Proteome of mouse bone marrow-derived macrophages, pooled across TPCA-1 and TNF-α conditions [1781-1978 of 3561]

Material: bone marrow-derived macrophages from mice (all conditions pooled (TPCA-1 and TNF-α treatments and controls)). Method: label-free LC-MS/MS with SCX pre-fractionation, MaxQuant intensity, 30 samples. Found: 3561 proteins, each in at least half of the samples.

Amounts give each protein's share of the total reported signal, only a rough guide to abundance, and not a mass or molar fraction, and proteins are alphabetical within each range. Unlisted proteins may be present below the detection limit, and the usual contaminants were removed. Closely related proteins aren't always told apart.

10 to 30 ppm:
symbol	name
Abcd1	ATP-binding cassette sub-family D member 1
Abhd10	Palmitoyl-protein thioesterase ABHD10, mitochondrial
Acad10	Acyl-CoA dehydrogenase family member 10
Adprh	ADP-ribosylhydrolase ARH1
Afg1l	AFG1-like ATPase
Afg2a	ATPase family gene 2 protein homolog A
Aip	AH receptor-interacting protein
Alg5	Dolichyl-phosphate beta-glucosyltransferase
Ankrd44	Serine/threonine-protein phosphatase 6 regulatory ankyrin repeat subunit B
Arfgef2	Brefeldin A-inhibited guanine nucleotide-exchange protein 2
Arfip1	Arfaptin-1
Arglu1	Arginine and glutamate-rich protein 1
Arhgap18	Rho GTPase-activating protein 18
Atp6ap2	Renin receptor
Babam2	BRISC and BRCA1-A complex member 2
Bcap29	B-cell receptor-associated protein 29
Brcc3	Lys-63-specific deubiquitinase BRCC36
Ca13	Carbonic anhydrase 13
Cast	Calpastatin
Cd274	Programmed cell death 1 ligand 1
Cd93	Complement component C1q receptor
Celf1	CUGBP Elav-like family member 1
Chmp5	Charged multivesicular body protein 5
Chmp6	Charged multivesicular body protein 6
Chordc1	Cysteine and histidine-rich domain-containing protein 1
Clec4a	C-type lectin domain family 4 member A
Cnp	2',3'-cyclic-nucleotide 3'-phosphodiesterase
Cog5	Conserved oligomeric Golgi complex subunit 5
Commd10	COMM domain-containing protein 10
Commd7	COMM domain-containing protein 7
Commd9	COMM domain-containing protein 9
Comtd1	Catechol O-methyltransferase domain-containing protein 1
Cops3	COP9 signalosome complex subunit 3
Cops6	COP9 signalosome complex subunit 6
Coq9	Ubiquinone biosynthesis protein COQ9, mitochondrial
Coro2a	Coronin-2A
Cse1l	Exportin-2
Cstf3	Cleavage stimulation factor subunit 3
Ctnnd1	Catenin delta-1
Cul4b	Cullin-4B
Cul5	Cullin-5
Ddx27	Probable ATP-dependent RNA helicase DDX27
Ddx54	ATP-dependent RNA helicase DDX54
Ddx56	Probable ATP-dependent RNA helicase DDX56
Dennd10	DENN domain-containing protein 10
Diablo	Diablo IAP-binding mitochondrial protein
Diaph2	Protein diaphanous homolog 2
Dip2b	Disco-interacting protein 2 homolog B
Dnaja3	DnaJ homolog subfamily A member 3, mitochondrial
Dnajb12	DnaJ homolog subfamily B member 12
Dpm1	Dolichol-phosphate mannosyltransferase subunit 1
Edf1	Endothelial differentiation-related factor 1
Eepd1	Endonuclease/exonuclease/phosphatase family domain-containing protein 1
Eif2ak2	Interferon-induced, double-stranded RNA-activated protein kinase
Eif3g	Eukaryotic translation initiation factor 3 subunit G
Eloa	Elongin-A
Emd	Emerin
Eps15	Epidermal growth factor receptor substrate 15
Esyt2	Extended synaptotagmin-2
Exoc8	Exocyst complex component 8
Fcgr4	Low affinity immunoglobulin gamma Fc region receptor III-A
Fcgrt	IgG receptor FcRn large subunit p51
Ftsj3	pre-rRNA 2'-O-ribose RNA methyltransferase FTSJ3
Fundc2	FUN14 domain-containing protein 2
Galk2	N-acetylgalactosamine kinase
Gas7	Growth arrest-specific protein 7
Gbp2	Guanylate-binding protein 2
Gfer	FAD-linked sulfhydryl oxidase ALR
Gfpt1	Glutamine--fructose-6-phosphate aminotransferase [isomerizing] 1
Glul	Glutamine synthetase
Gmppa	Mannose-1-phosphate guanylyltransferase regulatory subunit alpha
Gosr1	Golgi SNAP receptor complex member 1
Grk2	Beta-adrenergic receptor kinase 1
Gstz1	Maleylacetoacetate isomerase
Ifitm3	Interferon-induced transmembrane protein 3
Inf2	Inverted formin-2
Isyna1	Inositol-3-phosphate synthase 1
Kif4	Chromosome-associated kinesin KIF4
Lemd2	LEM domain-containing protein 2
Lgmn	Legumain
Lrrc7	Leucine-rich repeat-containing protein 7
Lsm2	U6 snRNA-associated Sm-like protein LSm2
Mat2a	S-adenosylmethionine synthase isoform type-2
Mcl1	Induced myeloid leukemia cell differentiation protein Mcl-1 homolog
Mitf/Tfe3	Microphthalmia-associated transcription factor
Mospd2	Motile sperm domain-containing protein 2
Mrpl11	Large ribosomal subunit protein uL11m
Mrpl21	Large ribosomal subunit protein bL21m
Mrpl28	Large ribosomal subunit protein bL28m
Mrpl49	Large ribosomal subunit protein mL49
Mrpl58	Large ribosomal subunit protein mL62
Mrps35	Small ribosomal subunit protein mS35
Mthfd2	Bifunctional methylenetetrahydrofolate dehydrogenase/cyclohydrolase, mitochondrial
Mtrex	Exosome RNA helicase MTR4
Nagpa	N-acetylglucosamine-1-phosphodiester alpha-N-acetylglucosaminidase
Nat10	RNA cytidine acetyltransferase
Ndufb5	NADH dehydrogenase [ubiquinone] 1 beta subcomplex subunit 5, mitochondrial
Ndufb7	NADH dehydrogenase [ubiquinone] 1 beta subcomplex subunit 7
Ndufb9	NADH dehydrogenase [ubiquinone] 1 beta subcomplex subunit 9
Nek7	Serine/threonine-protein kinase Nek7
Nek9	Serine/threonine-protein kinase Nek9
Nfatc2	Nuclear factor of activated T-cells, cytoplasmic 2
Nfkb2	Nuclear factor NF-kappa-B p100 subunit
Nfu1	NFU1 iron-sulfur cluster scaffold homolog, mitochondrial
Nhlrc2	NHL repeat-containing protein 2
Nit2	Omega-amidase NIT2
Nudcd2	NudC domain-containing protein 2
Nup88	Nuclear pore complex protein Nup88
Nutf2	Nuclear transport factor 2
Oxr1	Oxidation resistance protein 1
Paox	Peroxisomal N(1)-acetyl-spermine/spermidine oxidase
Parp3	Protein mono-ADP-ribosyltransferase PARP3
Parp4	Protein mono-ADP-ribosyltransferase PARP4
Pbdc1	Protein PBDC1
Pcmt1	Protein-L-isoaspartate(D-aspartate) O-methyltransferase
Pdap1	28 kDa heat- and acid-stable phosphoprotein
Pdcd11	Protein RRP5 homolog
Pdpr	Pyruvate dehydrogenase phosphatase regulatory subunit, mitochondrial
Peak1	Inactive tyrosine-protein kinase PEAK1
Pfas	Phosphoribosylformylglycinamidine synthase
Pfdn5	Prefoldin subunit 5
Pgm2	Phosphopentomutase
Polr2b	DNA-directed RNA polymerase II subunit RPB2
Polr2e	DNA-directed RNA polymerases I, II, and III subunit RPABC1
Ppid	Peptidyl-prolyl cis-trans isomerase D
Ppil1	Peptidyl-prolyl cis-trans isomerase-like 1
Prpsap2	Phosphoribosyl pyrophosphate synthase-associated protein 2
Pspc1	Paraspeckle component 1
Ptpn18	Tyrosine-protein phosphatase non-receptor type 18
Rab22a	Ras-related protein Rab-22A
Rab3il1	Guanine nucleotide exchange factor for Rab-3A
Rab7b	Ras-related protein Rab-7b
Rabep2	Rab GTPase-binding effector protein 2
Rabggta	Geranylgeranyl transferase type-2 subunit alpha
Rad23a	UV excision repair protein RAD23 homolog A
Rala	Ras-related protein Ral-A
Rasa3	Ras GTPase-activating protein 3
Rassf2	Ras association domain-containing protein 2
Rbm17	Splicing factor 45
Rdh13	Retinol dehydrogenase 13
Rgs10	Regulator of G-protein signaling 10
Rock2	Rho-associated protein kinase
Rrp12	RRP12-like protein
RTRAF	RNA transcription, translation and transport factor protein
Rufy3	Protein RUFY3
S100a9	Protein S100-A9
Safb2	Scaffold attachment factor B2
Sap18	Histone deacetylase complex subunit SAP18
Sar1b	Small COPII coat GTPase SAR1B
Scly	Selenocysteine lyase
Sdf4	45 kDa calcium-binding protein
Sec23ip	SEC23-interacting protein
Selenbp1/Selenbp2	Methanethiol oxidase
Septin8	Septin-8
Setd1a	Histone-lysine N-methyltransferase SETD1A
Sf3a2	Splicing factor 3A subunit 2
Sf3b5	Splicing factor 3B subunit 5
Sgsh	Heparan N-sulfatase
Sh3glb2	Endophilin-B2
Sin3a	Paired amphipathic helix protein Sin3a
Slc25a22	Mitochondrial glutamate carrier 1
Slmap	Sarcolemmal membrane-associated protein
Snx4	Sorting nexin-4
Specc1	Cytospin-B
Sptlc2	Serine palmitoyltransferase 2
Ssrp1	FACT complex subunit SSRP1
Sts	Steryl-sulfatase
Stt3a	Dolichyl-diphosphooligosaccharide--protein glycosyltransferase subunit STT3A
Syne3	Nesprin-3
Tex264	Testis-expressed protein 264 homolog
Tfg	TFG protein
Thoc1	THO complex subunit 1
Thoc2	THO complex subunit 2
Timm10b	Mitochondrial import inner membrane translocase subunit Tim10 B
Tiprl	TIP41-like protein
Tlr2	Toll-like receptor 2
Tmem109	Voltage-gated monoatomic cation channel TMEM109
Tmf1	TATA element modulatory factor
Tmlhe	Trimethyllysine dioxygenase, mitochondrial
Triap1	TP53-regulated inhibitor of apoptosis 1
Trmt112	Multifunctional methyltransferase subunit TRM112-like protein
Trnt1	CCA tRNA nucleotidyltransferase 1, mitochondrial
Tsg101	Tumor susceptibility gene 101 protein
Uba6	Ubiquitin-like modifier-activating enzyme 6
Ube2k	Ubiquitin-conjugating enzyme E2 K
Ufd1	Ubiquitin recognition factor in ER-associated degradation protein 1
Uqcr10	Cytochrome b-c1 complex subunit 9
Usp4	Ubiquitin carboxyl-terminal hydrolase 4
Utp18	U3 small nucleolar RNA-associated protein 18 homolog
Vav3	Guanine nucleotide exchange factor VAV3
Vps25	Vacuolar protein-sorting-associated protein 25
Wars1	Tryptophan--tRNA ligase, cytoplasmic
Washc1	WASH complex subunit 1
Washc2	WASH complex subunit 2
Washc3	WASH complex subunit 3
Wdr82	WD repeat-containing protein 82
Wtap	Pre-mRNA-splicing regulator WTAP
Yme1l1	ATP-dependent zinc metalloprotease YME1L1